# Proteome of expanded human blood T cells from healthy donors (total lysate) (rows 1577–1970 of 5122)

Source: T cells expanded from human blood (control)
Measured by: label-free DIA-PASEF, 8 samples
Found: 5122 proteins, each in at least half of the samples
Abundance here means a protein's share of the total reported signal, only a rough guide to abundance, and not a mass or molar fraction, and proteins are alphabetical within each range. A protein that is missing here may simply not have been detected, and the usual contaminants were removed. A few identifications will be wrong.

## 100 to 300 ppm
Arf-GAP with coiled-coil, ANK repeat and PH domain-containing protein 2 (ACAP2) [Q15057]; Acyl-coenzyme A thioesterase 13 (ACOT13) [Q9NPJ3]; Adenosine deaminase 2 (ADA2) [Q9NZK5]; Mitochondrial inner membrane m-AAA protease component AFG3L2 (AFG3L2) [Q9Y4W6]; Type-1 angiotensin II receptor-associated protein (AGTRAP) [Q6RW13]; Damage-control phosphatase ARMT1 (ARMT1) [Q9H993]; Beta-arrestin-2 (ARRB2) [P32121]; Asparagine synthetase [glutamine-hydrolyzing] (ASNS) [P08243]; Atlastin-3 (ATL3) [Q6DD88]; T-cell surface glycoprotein CD4 (CD4) [P01730]; CDK5 regulatory subunit-associated protein 3 (CDK5RAP3) [Q96JB5]; Chromatin target of PRMT1 protein (CHTOP) [Q9Y3Y2]; Clathrin interactor 1 (CLINT1) [Q14677]; COP9 signalosome complex subunit 4 (COPS4) [Q9BT78].
Protein disulfide isomerase CRELD2 (CRELD2) [Q6UXH1]; Cullin-2 (CUL2) [Q13617]; Dynactin subunit 3 (DCTN3) [O75935]; DENN domain-containing protein 1C (DENND1C) [Q8IV53]; Derlin-1 (DERL1) [Q9BUN8]; DnaJ homolog subfamily C member 9 (DNAJC9) [Q8WXX5]; Cytoplasmic dynein 1 light intermediate chain 1 (DYNC1LI1) [Q9Y6G9]; H/ACA ribonucleoprotein complex subunit 1 (GAR1) [Q9NY12]; GEM-interacting protein (GMIP) [Q9P107]; Guanine nucleotide-binding protein subunit alpha-13 (GNA13) [Q14344]; GTP-binding protein 1 (GTPBP1) [O00178]; Vigilin (HDLBP) [Q00341]; Heme oxygenase 2 (HMOX2) [P30519]; Heterogeneous nuclear ribonucleoprotein H2 (HNRNPH2) [P55795].
Protein HTATIP2 (HTATIP2) [Q9BUP3]; Mitogen-activated protein kinase kinase kinase kinase 1 (MAP4K1) [Q92918]; Protein MEMO1 (MEMO1) [Q9Y316]; 3-mercaptopyruvate sulfurtransferase (MPST) [P25325]; Bifunctional methylenetetrahydrofolate dehydrogenase/cyclohydrolase, mitochondrial (MTHFD2) [P13995]; N-acetyl-D-glucosamine kinase (NAGK) [Q9UJ70]; NADH dehydrogenase [ubiquinone] 1 alpha subcomplex subunit 13 (NDUFA13) [Q9P0J0]; NADH dehydrogenase [ubiquinone] iron-sulfur protein 8, mitochondrial (NDUFS8) [O00217]; NPC intracellular cholesterol transporter 2 (NPC2) [P61916]; Nuclear pore complex protein Nup133 (NUP133) [Q8WUM0]; Programmed cell death protein 6 (PDCD6) [O75340]; Phosphatidylinositol 3-kinase regulatory subunit alpha (PIK3R1) [P27986]; Polyribonucleotide nucleotidyltransferase 1, mitochondrial (PNPT1) [Q8TCS8]; PH and SEC7 domain-containing protein 4 (PSD4) [Q8NDX1].
Protein tyrosine phosphatase type IVA 2 (PTP4A2) [Q12974]; Receptor-type tyrosine-protein phosphatase alpha (PTPRA) [P18433]; Ras-related protein Rab-21 (RAB21) [Q9UL25]; RNA-binding protein 10 (RBM10) [P98175]; Splicing factor 45 (RBM17) [Q96I25]; Radixin (RDX) [P35241]; Replication factor C subunit 5 (RFC5) [P40937]; RNA-binding protein RO60 (RO60) [P10155]; Ribose-5-phosphate isomerase (RPIA) [P49247]; Retinoid-inducible serine carboxypeptidase (SCPEP1) [Q9HB40]; Signaling lymphocytic activation molecule (SLAMF1) [Q13291]; Long-chain fatty acid transport protein 2 (SLC27A2) [O14975]; Structural maintenance of chromosomes flexible hinge domain-containing protein 1 (SMCHD1) [A6NHR9]; Spermine synthase (SMS) [P52788].
SNW domain-containing protein 1 (SNW1) [Q13573]; Serine/threonine-protein kinase 26 (STK26) [Q9P289]; Testis-expressed protein 264 (TEX264) [Q9Y6I9]; Transmembrane emp24 domain-containing protein 7 (TMED7) [Q9Y3B3]; Tumor protein D54 (TPD52L2) [O43399]; TraB domain-containing protein (TRABD) [Q9H4I3]; E3 ubiquitin-protein ligase TRIM21 (TRIM21) [P19474]; Telomerase RNA component interacting RNase (TRIR) [Q9BQ61]; Transient receptor potential cation channel subfamily V member 2 (TRPV2) [Q9Y5S1]; Thymidylate synthase (TYMS) [P04818]; E3 ubiquitin-protein ligase UBR4 (UBR4) [Q5T4S7]; UBX domain-containing protein 1 (UBXN1) [Q04323]; 3'-5' RNA helicase YTHDC2 (YTHDC2) [Q9H6S0].

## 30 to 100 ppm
AP2-associated protein kinase 1 (AAK1) [Q2M2I8]; ATP-binding cassette sub-family F member 2 (ABCF2) [Q9UG63]; Abl interactor 1 (ABI1) [Q8IZP0]; Complex I assembly factor ACAD9, mitochondrial (ACAD9) [Q9H845]; Acyl-coenzyme A thioesterase 1 (ACOT1) [Q86TX2]; Peroxisomal acyl-coenzyme A oxidase 1 (ACOX1) [Q15067]; Acylphosphatase-1 (ACYP1) [P07311]; Arf-GAP with GTPase, ANK repeat and PH domain-containing protein 2 (AGAP2) [Q99490]; Aldehyde dehydrogenase family 16 member A1 (ALDH16A1) [Q8IZ83]; Acidic leucine-rich nuclear phosphoprotein 32 family member E (ANP32E) [Q9BTT0]; AP-3 complex subunit delta-1 (AP3D1) [O14617]; DNA dC->dU-editing enzyme APOBEC-3C (APOBEC3C) [Q9NRW3]; Apolipoprotein L3 (APOL3) [O95236]; RNA helicase aquarius (AQR) [O60306]; ADP-ribosylation factor GTPase-activating protein 2 (ARFGAP2) [Q8N6H7]; ADP-ribosylation factor GTPase-activating protein 3 (ARFGAP3) [Q9NP61]; Actin-related protein 2/3 complex subunit 1A (ARPC1A) [Q92747]; Actin-related protein 2/3 complex subunit 5-like protein (ARPC5L) [Q9BPX5]; cAMP-regulated phosphoprotein 19 (ARPP19) [P56211].
Activating signal cointegrator 1 complex subunit 1 (ASCC1) [Q8N9N2]; Activating signal cointegrator 1 complex subunit 2 (ASCC2) [Q9H1I8]; V-type proton ATPase subunit C 1 (ATP6V1C1) [P21283]; Methylglutaconyl-CoA hydratase, mitochondrial (AUH) [Q13825]; BRISC and BRCA1-A complex member 1 (BABAM1) [Q9NWV8]; BPTF-associated chromatin complex component 1 (BACC1) [Q8IXM2]; Myc box-dependent-interacting protein 1 (BIN1) [O00499]; Bleomycin hydrolase (BLMH) [Q13867]; BRO1 domain-containing protein BROX (BROX) [Q5VW32]; Transcription factor BTF3 homolog 4 (BTF3L4) [Q96K17]; UPF0696 protein C11orf68 (C11orf68) [Q9H3H3]; Calcium/calmodulin-dependent protein kinase type II subunit delta (CAMK2D) [Q13557]; Histone-arginine methyltransferase CARM1 (CARM1) [Q86X55]; Capping protein, Arp2/3 and myosin-I linker protein 2 (CARMIL2) [Q6F5E8]; Chromobox protein homolog 1 (CBX1) [P83916]; Coiled-coil domain-containing protein 124 (CCDC124) [Q96CT7]; Coiled-coil domain-containing protein 25 (CCDC25) [Q86WR0]; Copper chaperone for superoxide dismutase (CCS) [O14618]; T-cell differentiation antigen CD6 (CD6) [P30203].
CD70 antigen (CD70) [P32970]; T-cell surface glycoprotein CD8 beta chain (CD8B) [P10966]; Parafibromin (CDC73) [Q6P1J9]; CDP-diacylglycerol--inositol 3-phosphatidyltransferase (CDIPT) [O14735]; CDKN2A-interacting protein (CDKN2AIP) [Q9NXV6]; Charged multivesicular body protein 6 (CHMP6) [Q96FZ7]; Probable cytosolic iron-sulfur protein assembly protein CIAO1 (CIAO1) [O76071]; Protein CIP2A (CIP2A) [Q8TCG1]; Cytoskeleton-associated protein 4 (CKAP4) [Q07065]; N-acylneuraminate cytidylyltransferase (CMAS) [Q8NFW8]; Bifunctional coenzyme A synthase (COASY) [Q13057]; COMM domain-containing protein 2 (COMMD2) [Q86X83]; Coatomer subunit epsilon (COPE) [O14579]; Serine/threonine-protein phosphatase CPPED1 (CPPED1) [Q9BRF8]; Cleavage and polyadenylation specificity factor subunit 2 (CPSF2) [Q9P2I0]; Beta/gamma crystallin domain-containing protein 1 (CRYBG1) [Q9Y4K1]; Casein kinase II subunit alpha' (CSNK2A2) [P19784]; Casein kinase II subunit beta (CSNK2B) [P67870]; Cysteine and glycine-rich protein 1 (CSRP1) [P21291].
Cleavage stimulation factor subunit 3 (CSTF3) [Q12996]; Lysosomal protective protein (CTSA) [P10619]; Cathepsin W (CTSW) [P56202]; Cullin-3 (CUL3) [Q13618]; Cullin-4B (CUL4B) [Q13620]; Uncharacterized protein CXorf38 (CXorf38) [Q8TB03]; NADH-cytochrome b5 reductase 1 (CYB5R1) [Q9UHQ9]; Ubiquitin carboxyl-terminal hydrolase CYLD (CYLD) [Q9NQC7]; CXXC motif containing zinc binding protein (CZIB) [Q9NWV4]; Aspartate--tRNA ligase, mitochondrial (DARS2) [Q6PI48]; Acyl-CoA-binding protein (DBI) [P07108]; ATP-dependent RNA helicase DDX50 (DDX50) [Q9BQ39]; ATP-dependent RNA helicase DDX54 (DDX54) [Q8TDD1]; DNA fragmentation factor subunit alpha (DFFA) [O00273]; Delta(24)-sterol reductase (DHCR24) [Q15392]; ATP-dependent RNA helicase DHX8 (DHX8) [Q14562]; Diablo IAP-binding mitochondrial protein (DIABLO) [Q9NR28]; Disco-interacting protein 2 homolog B (DIP2B) [Q9P265]; Dedicator of cytokinesis protein 11 (DOCK11) [Q5JSL3].
Dolichol-phosphate mannosyltransferase subunit 3 (DPM3) [Q9P2X0]; Dipeptidyl peptidase 9 (DPP9) [Q86TI2]; Desmoplakin (DSP) [P15924]; Enoyl-CoA delta isomerase 1, mitochondrial (ECI1) [P42126]; Interferon-induced, double-stranded RNA-activated protein kinase (EIF2AK2) [P19525]; Translation initiation factor eIF2B subunit alpha (EIF2B1) [Q14232]; Translation initiation factor eIF2B subunit epsilon (EIF2B5) [Q13144]; Eukaryotic initiation factor 4A-II (EIF4A2) [Q14240]; EARP and GARP complex-interacting protein 1 (EIPR1) [Q53HC9]; Elongator complex protein 3 (ELP3) [Q9H9T3]; ER membrane protein complex subunit 1 (EMC1) [Q8N766]; Ergosterol biosynthetic protein 28 homolog (ERG28) [Q9UKR5]; Protein C-ets-1 (ETS1) [P14921]; FAS-associated factor 1 (FAF1) [Q9UNN5]; Protein FAM3C (FAM3C) [Q92520]; Protein FAM50A (FAM50A) [Q14320]; Squalene synthase (FDFT1) [P37268]; FYVE, RhoGEF and PH domain-containing protein 3 (FGD3) [Q5JSP0]; Alpha-ketoglutarate-dependent dioxygenase FTO (FTO) [Q9C0B1].
Far upstream element-binding protein 3 (FUBP3) [Q96I24]; FUN14 domain-containing protein 2 (FUNDC2) [Q9BWH2]; Tyrosine-protein kinase Fyn (FYN) [P06241]; Cyclin-G-associated kinase (GAK) [O14976]; UDP-glucose 4-epimerase (GALE) [Q14376]; Growth hormone-inducible transmembrane protein (GHITM) [Q9H3K2]; GRB10-interacting GYF protein 2 (GIGYF2) [Q6Y7W6]; Cytokine-like nuclear factor N-PAC (GLYR1) [Q49A26]; Ganglioside GM2 activator (GM2A) [P17900]; Glycerol-3-phosphate acyltransferase 3 (GPAT3) [Q53EU6]; Beta-glucuronidase (GUSB) [P08236]; Granzyme H (GZMH) [P20718]; Very-long-chain (3R)-3-hydroxyacyl-CoA dehydratase 3 (HACD3) [Q9P035]; Histone acetyltransferase type B catalytic subunit (HAT1) [O14929]; Hepatoma-derived growth factor-related protein 2 (HDGFL2) [Q7Z4V5]; 3-hydroxyisobutyrate dehydrogenase, mitochondrial (HIBADH) [P31937]; HLA class I histocompatibility antigen, alpha chain F (HLA-F) [P30511]; Isoleucine--tRNA ligase, mitochondrial (IARS2) [Q9NSE4]; Insulin-degrading enzyme (IDE) [P14735].
Protein Red (IK) [Q13123]; Scaffold protein ILK (ILK) [Q13418]; Integrin-linked kinase-associated serine/threonine phosphatase 2C (ILKAP) [Q9H0C8]; Inositol polyphosphate-4-phosphatase type I A (INPP4A) [Q96PE3]; Importin-9 (IPO9) [Q96P70]; Interferon-stimulated gene 20 kDa protein (ISG20) [Q96AZ6]; Isochorismatase domain-containing protein 1 (ISOC1) [Q96CN7]; Influenza virus NS1A-binding protein (IVNS1ABP) [Q9Y6Y0]; Jupiter microtubule associated homolog 2 (JPT2) [Q9H910]; Importin subunit alpha-4 (KPNA3) [O00505]; Kynurenine--oxoglutarate transaminase 3 (KYAT3) [Q6YP21]; Ragulator complex protein LAMTOR1 (LAMTOR1) [Q6IAA8]; Phospholysine phosphohistidine inorganic pyrophosphate phosphatase (LHPP) [Q9H008]; DNA ligase 1 (LIG1) [P18858]; Leucine-rich repeat and calponin homology domain-containing protein 4 (LRCH4) [O75427]; Leucine-rich repeat-containing protein 47 (LRRC47) [Q8N1G4]; Protein LSM12 (LSM12) [Q3MHD2]; Luc7-like protein 3 (LUC7L3) [O95232]; Microtubule-actin cross-linking factor 1, isoforms 1/2/3/4/5 (MACF1) [Q9UPN3].
Dual specificity mitogen-activated protein kinase kinase 3 (MAP2K3) [P46734]; Dual specificity mitogen-activated protein kinase kinase 4 (MAP2K4) [P45985]; Mitogen-activated protein kinase 14 (MAPK14) [Q16539]; Mitochondrial antiviral-signaling protein (MAVS) [Q7Z434]; Myc-associated zinc finger protein (MAZ) [P56270]; Major facilitator superfamily domain-containing protein 10 (MFSD10) [Q14728]; MMS19 nucleotide excision repair protein homolog (MMS19) [Q96T76]; MOB-like protein phocein (MOB4) [Q9Y3A3]; Large ribosomal subunit protein bL21m (MRPL21) [Q7Z2W9]; Large ribosomal subunit protein mL37 (MRPL37) [Q9BZE1]; Large ribosomal subunit protein mL38 (MRPL38) [Q96DV4]; Large ribosomal subunit protein mL43 (MRPL43) [Q8N983]; Large ribosomal subunit protein uL29m (MRPL47) [Q9HD33]; Large ribosomal subunit protein mL53 (MRPL53) [Q96EL3]; Small ribosomal subunit protein bS16m (MRPS16) [Q9Y3D3]; Small ribosomal subunit protein bS1m (MRPS28) [Q9Y2Q9]; Ribosome-recycling factor, mitochondrial (MRRF) [Q96E11]; DNA mismatch repair protein Msh6 (MSH6) [P52701]; NADH-ubiquinone oxidoreductase chain 4 (MT-ND4) [P03905].
Metallothionein-2 (MT2A/MT1G/MT1X) [P02795]; S-methyl-5'-thioadenosine phosphorylase (MTAP) [Q13126]; Monofunctional C1-tetrahydrofolate synthase, mitochondrial (MTHFD1L) [Q6UB35]; Myotrophin (MTPN) [P58546]; Myeloid-associated differentiation marker (MYADM) [Q96S97]; Myb-binding protein 1A (MYBBP1A) [Q9BQG0]; Myeloid-derived growth factor (MYDGF) [Q969H8]; MYG1 exonuclease (MYG1) [Q9HB07]; Unconventional myosin-IXb (MYO9B) [Q13459]; N-alpha-acetyltransferase 50 (NAA50) [Q9GZZ1]; Nucleosome assembly protein 1-like 1 (NAP1L1) [P55209]; RNA cytidine acetyltransferase (NAT10) [Q9H0A0]; Neutrophil cytosol factor 4 (NCF4) [Q15080]; Nicastrin (NCSTN) [Q92542]; NADH dehydrogenase [ubiquinone] 1 alpha subcomplex subunit 12 (NDUFA12) [Q9UI09]; NADH dehydrogenase [ubiquinone] 1 alpha subcomplex subunit 2 (NDUFA2) [O43678]; NADH dehydrogenase [ubiquinone] 1 alpha subcomplex subunit 8 (NDUFA8) [P51970]; NADH dehydrogenase [ubiquinone] 1 subunit C2 (NDUFC2) [O95298]; NADH dehydrogenase [ubiquinone] iron-sulfur protein 2, mitochondrial (NDUFS2) [O75306].
NADH dehydrogenase [ubiquinone] iron-sulfur protein 4, mitochondrial (NDUFS4) [O43181]; Nucleoside diphosphate kinase 3 (NME3) [Q13232]; N-myc-interactor (NMI) [Q13287]; Glycylpeptide N-tetradecanoyltransferase 1 (NMT1) [P30419]; BOS complex subunit NOMO1 (NOMO1) [Q15155]; 28S rRNA (cytosine(4447)-C(5))-methyltransferase (NOP2) [P46087]; Neuroplastin (NPTN) [Q9Y639]; 5'-nucleotidase domain-containing protein 1 (NT5DC1) [Q5TFE4]; NudC domain-containing protein 1 (NUDCD1) [Q96RS6]; Nuclear pore complex protein Nup160 (NUP160) [Q12769]; Nucleoporin p54 (NUP54) [Q7Z3B4]; Nuclear pore complex protein Nup98-Nup96 (NUP98) [P52948]; Ornithine aminotransferase, mitochondrial (OAT) [P04181]; Overexpressed in colon carcinoma 1 protein (OCC1) [Q8TAD7]; UDP-N-acetylglucosamine--peptide N-acetylglucosaminyltransferase 110 kDa subunit (OGT) [O15294]; Origin recognition complex subunit 2 (ORC2) [Q13416]; tRNA N6-adenosine threonylcarbamoyltransferase (OSGEP) [Q9NPF4]; Ubiquitin thioesterase otulin (OTULIN) [Q96BN8]; Mitochondrial inner membrane protein OXA1L (OXA1L) [Q15070].
Bifunctional 3'-phosphoadenosine 5'-phosphosulfate synthase 1 (PAPSS1) [O43252]; Protein mono-ADP-ribosyltransferase PARP10 (PARP10) [Q53GL7]; Protein mono-ADP-ribosyltransferase PARP14 (PARP14) [Q460N5]; Pre-B-cell leukemia transcription factor-interacting protein 1 (PBXIP1) [Q96AQ6]; Prenylcysteine oxidase 1 (PCYOX1) [Q9UHG3]; Programmed cell death protein 5 (PDCD5) [O14737]; 2',5'-phosphodiesterase 12 (PDE12) [Q6L8Q7]; PDZ and LIM domain protein 1 (PDLIM1) [O00151]; Pescadillo homolog (PES1) [O00541]; Peroxisomal membrane protein 11B (PEX11B) [O96011]; Prefoldin subunit 1 (PFDN1) [O60925]; Prefoldin subunit 5 (PFDN5) [Q99471]; Glycerol-3-phosphate phosphatase (PGP) [A6NDG6]; Membrane-associated progesterone receptor component 1 (PGRMC1) [O00264]; Membrane-associated progesterone receptor component 2 (PGRMC2) [O15173]; 14 kDa phosphohistidine phosphatase (PHPT1) [Q9NRX4]; Peptidyl-prolyl cis-trans isomerase NIMA-interacting 4 (PIN4) [Q9Y237]; Serine/threonine-protein kinase N1 (PKN1) [Q16512]; 1-phosphatidylinositol 4,5-bisphosphate phosphodiesterase gamma-1 (PLCG1) [P19174].
5'-3' exonuclease PLD3 (PLD3) [Q8IV08]; Pleckstrin homology domain-containing family F member 1 (PLEKHF1) [Q96S99]; Pleckstrin homology domain-containing family O member 2 (PLEKHO2) [Q8TD55]; Pleiotropic regulator 1 (PLRG1) [O43660]; Pyridoxine-5'-phosphate oxidase (PNPO) [Q9NVS9]; DNA-directed RNA polymerase II subunit RPB1 (POLR2A) [P24928]; DNA-directed RNA polymerases I, II, and III subunit RPABC1 (POLR2E) [P19388]; NADPH--cytochrome P450 reductase (POR) [P16435]; Protein phosphatase 1A (PPM1A) [P35813]; 5'-AMP-activated protein kinase catalytic subunit alpha-1 (PRKAA1) [Q13131]; 5'-AMP-activated protein kinase subunit gamma-1 (PRKAG1) [P54619]; Protein kinase C eta type (PRKCH) [P24723]; Major prion protein (PRNP) [P04156]; U4/U6 small nuclear ribonucleoprotein Prp3 (PRPF3) [O43395]; Pre-mRNA-processing factor 40 homolog A (PRPF40A) [O75400]; Protein PRRC2C (PRRC2C) [Q9Y520]; Proline-serine-threonine phosphatase-interacting protein 1 (PSTPIP1) [O43586]; Pseudouridine-5'-phosphatase (PUDP) [Q08623]; Periodic tryptophan protein 1 homolog (PWP1) [Q13610].
Partner of Y14 and mago (PYM1) [Q9BRP8]; Queuosine 5'-phosphate N-glycosylase/hydrolase (QNG1) [Q5T6V5]; Rab11 family-interacting protein 1 (RAB11FIP1) [Q6WKZ4]; Ras-related protein Rab-9A (RAB9A) [P51151]; Geranylgeranyl transferase type-2 subunit alpha (RABGGTA) [Q92696]; mRNA export factor RAE1 (RAE1) [P78406]; Ran-binding protein 3 (RANBP3) [Q9H6Z4]; Ras association domain-containing protein 5 (RASSF5) [Q8WWW0]; Pre-mRNA-splicing factor RBM22 (RBM22) [Q9NW64]; Retinol dehydrogenase 11 (RDH11) [Q8TC12]; Regulator of G-protein signaling 14 (RGS14) [O43566]; Ribonuclease H2 subunit C (RNASEH2C) [Q8TDP1]; Rho-associated protein kinase 1 (ROCK1) [Q13464]; Ribosome biogenesis regulatory protein homolog (RRS1) [Q15050]; RNA polymerase-associated protein RTF1 homolog (RTF1) [Q92541]; RUN and FYVE domain-containing protein 1 (RUFY1) [Q96T51]; Runt-related transcription factor 3 (RUNX3) [Q13761]; Sphingosine 1-phosphate receptor 4 (S1PR4) [O95977]; Scaffold attachment factor B1 (SAFB) [Q15424].
Scaffold attachment factor B2 (SAFB2) [Q14151]; U4/U6.U5 tri-snRNP-associated protein 1 (SART1) [O43290]; Sec1 family domain-containing protein 1 (SCFD1) [Q8WVM8]; Translocation protein SEC63 homolog (SEC63) [Q9UGP8]; Serpin B6 (SERPINB6) [P35237]; Splicing factor 3B subunit 4 (SF3B4) [Q15427]; SH2 domain-containing protein 1A (SH2D1A) [O60880]; Endophilin-B2 (SH3GLB2) [Q9NR46]; Shiftless antiviral inhibitor of ribosomal frameshifting protein (SHFL) [Q9NUL5]; Paired amphipathic helix protein Sin3a (SIN3A) [Q96ST3]; Src kinase-associated phosphoprotein 1 (SKAP1) [Q86WV1]; Neutral amino acid transporter B(0) (SLC1A5) [Q15758]; Adenosine 3'-phospho 5'-phosphosulfate transporter 1 (SLC35B2) [Q8TB61]; STE20-like serine/threonine-protein kinase (SLK) [Q9H2G2]; Mothers against decapentaplegic homolog 3 (SMAD3) [P84022]; SWI/SNF-related matrix-associated actin-dependent regulator of chromatin subfamily A member 4 (SMARCA4) [P51532]; SWI/SNF-related matrix-associated actin-dependent regulator of chromatin subfamily E member 1 (SMARCE1) [Q969G3]; Synaptosomal-associated protein 23 (SNAP23) [O00161]; Synaptosomal-associated protein 29 (SNAP29) [O95721].
Sorting nexin-12 (SNX12) [Q9UMY4]; Sorting nexin-2 (SNX2) [O60749]; Sorting nexin-27 (SNX27) [Q96L92]; Sorting nexin-3 (SNX3) [O60493]; Sorting nexin-5 (SNX5) [Q9Y5X3]; Sterol O-acyltransferase 1 (SOAT1) [P35610]; Signal recognition particle 9 kDa protein (SRP9) [P49458]; Serine/arginine repetitive matrix protein 1 (SRRM1) [Q8IYB3]; Serine/arginine-rich splicing factor 10 (SRSF10) [O75494]; Signal transducer and activator of transcription 3 (STAT3) [P40763]; Striatin (STRN) [O43815]; Syntaxin-7 (STX7) [O15400]; Nesprin-3 (SYNE3) [Q6ZMZ3]; TRAF family member-associated NF-kappa-B activator (TANK) [Q92844]; Serine/threonine-protein kinase TAO3 (TAOK3) [Q9H2K8]; Tubulin-specific chaperone C (TBCC) [Q15814]; Tubulin-specific chaperone D (TBCD) [Q9BTW9]; Serine/threonine-protein kinase TBK1 (TBK1) [Q9UHD2]; Telomeric repeat-binding factor 2-interacting protein 1 (TERF2IP) [Q9NYB0].
Transcription factor A, mitochondrial (TFAM) [Q00059]; Cytotoxic granule associated RNA binding protein TIA1 (TIA1) [P31483]; Mitochondrial import inner membrane translocase subunit TIM44 (TIMM44) [O43615]; Cell cycle control protein 50A (TMEM30A) [Q9NV96]; Thioredoxin-related transmembrane protein 2 (TMX2) [Q9Y320]; Tumor necrosis factor alpha-induced protein 8 (TNFAIP8) [O95379]; DNA topoisomerase 2-beta (TOP2B) [Q02880]; Torsin-4A (TOR4A) [Q9NXH8]; Thiopurine S-methyltransferase (TPMT) [P51580]; TNF receptor-associated factor 1 (TRAF1) [Q13077]; Trafficking protein particle complex subunit 5 (TRAPPC5) [Q8IUR0]; E3 ubiquitin-protein ligase TRIM22 (TRIM22) [Q8IYM9]; CCA tRNA nucleotidyltransferase 1, mitochondrial (TRNT1) [Q96Q11]; Tumor susceptibility gene 101 protein (TSG101) [Q99816]; Translin-associated protein X (TSNAX) [Q99598]; Twinfilin-1 (TWF1) [Q12792]; Alpha-taxilin (TXLNA) [P40222]; Thioredoxin domain-containing protein 12 (TXNDC12) [O95881]; Ubiquitin-associated and SH3 domain-containing protein A (UBASH3A) [P57075].
Ubiquitin-conjugating enzyme E2 Z (UBE2Z) [Q9H832]; Cytochrome b-c1 complex subunit 7 (UQCRB) [P14927]; Cytochrome b-c1 complex subunit 2, mitochondrial (UQCRC2) [P22695]; Ubiquitin carboxyl-terminal hydrolase 39 (USP39) [Q53GS9]; Ubiquitin carboxyl-terminal hydrolase 9X (USP9X) [Q93008]; Vesicle-associated membrane protein-associated protein B/C (VAPB) [O95292]; Synaptic vesicle membrane protein VAT-1 homolog (VAT1) [Q99536]; Prefoldin subunit 3 (VBP1) [P61758]; Vitamin K epoxide reductase complex subunit 1 (VKORC1) [Q9BQB6]; Vacuolar protein sorting-associated protein 26A (VPS26A) [O75436]; Vacuolar protein sorting-associated protein 26B (VPS26B) [Q4G0F5]; Vacuolar protein-sorting-associated protein 36 (VPS36) [Q86VN1]; Vacuolar protein sorting-associated protein 4A (VPS4A) [Q9UN37]; Serine/threonine-protein kinase VRK1 (VRK1) [Q99986]; Vacuolar protein sorting-associated protein VTA1 homolog (VTA1) [Q9NP79]; WW domain-binding protein 11 (WBP11) [Q9Y2W2]; WD repeat-containing protein 44 (WDR44) [Q5JSH3]; Serine/threonine-protein kinase WNK1 (WNK1) [Q9H4A3]; Exportin-T (XPOT) [O43592].
Synaptobrevin homolog YKT6 (YKT6) [O15498]; Transcriptional repressor protein YY1 (YY1) [P25490].